Methyl-accepting chemotaxis protein (VC_A0031) in Vibrio cholerae

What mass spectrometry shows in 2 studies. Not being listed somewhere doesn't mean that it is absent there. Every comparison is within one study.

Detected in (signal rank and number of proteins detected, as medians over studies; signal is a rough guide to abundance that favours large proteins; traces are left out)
• cultured cells: #720 of 2200 (1 study)

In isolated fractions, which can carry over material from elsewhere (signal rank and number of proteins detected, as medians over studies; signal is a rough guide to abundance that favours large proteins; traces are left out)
• cultured cells, membranes: #270 of 1700 (1 study)

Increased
• rpoN knockout vs wild type, in Vibrio cholerae cells: 4x (n=4)
• luxO knockout vs wild type, in Vibrio cholerae cells: 3.4x (n=4)
• hapR complemented vs parent strain, in Vibrio cholerae N16961 cells: 1.9x (n=4)

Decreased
• luxO and hapR double knockout vs luxO knockout, in Vibrio cholerae cells: 3.8x (n=4)